## Phkg1 (Phosphorylase b kinase gamma catalytic chain, skeletal muscle/heart isoform), Rattus norvegicus

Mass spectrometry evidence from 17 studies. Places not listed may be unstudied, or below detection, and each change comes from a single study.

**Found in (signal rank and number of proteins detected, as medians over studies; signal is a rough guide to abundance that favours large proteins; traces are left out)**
- plantaris muscle	rank 210 of 1100 (1 study)
- tibialis anterior muscle	rank 230 of 640 (1 study)
- skeletal muscle	rank 540 of 2600 (2 studies, 410 to 660)
- gastrocnemius muscle	rank 240 of 400 (1 study)
- muscle	rank 590 of 1400 (1 study)
- right atrium	rank 2000 of 5700 (1 study)
- left atrium	rank 2100 of 5600 (1 study)
- heart	rank 1900 of 4400 (2 studies, 850 to 3000)
- left ventricle	rank 2600 of 5400 (1 study)
- right ventricle	rank 2800 of 5300 (1 study)
- kidney	rank 2400 of 4000 (2 studies, 1400 to 3400)
- frontal cortex	rank 3200 of 6700 (1 study)
- cerebellar white matter	rank 2800 of 4900 (1 study)
- spinal cord	rank 3400 of 6600 (3 studies, 1600 to 4300)
- lung	rank 3200 of 5100 (1 study)
- nucleus accumbens	rank 3000 of 4600 (1 study)
- cerebellum molecular layer	rank 3300 of 5100 (1 study)
- hippocampus	rank 4600 of 8500 (2 studies, 4200 to 5000)
- INS-1E cells	rank 6100 of 10000 (1 study)

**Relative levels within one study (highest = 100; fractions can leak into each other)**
- right atrium 100, left atrium 94, left ventricle 52, right ventricle 46
- skeletal muscle 100, heart 29, kidney 22, liver 13, down to brain 2
- skeletal muscle 100, lung 22, kidney 10

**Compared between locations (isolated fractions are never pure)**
- cytoplasm vs total lysate, in Rattus norvegicus INS-1E cells: 1.9-fold higher (n=3)
- left atrium vs left ventricle, in heart tissue of rats: 1.7-fold higher (n=3)
- lung vs kidney, in Rattus norvegicus: 2.1-fold higher (n=4)
- right atrium vs right ventricle, in heart tissue of rats: 2.1-fold higher (n=3)
- skeletal muscle vs heart, in Rattus norvegicus: 3.6-fold higher (n=8, technical repeats)
- leg muscle vs kidney, in Rattus norvegicus: 11-fold higher (n=4)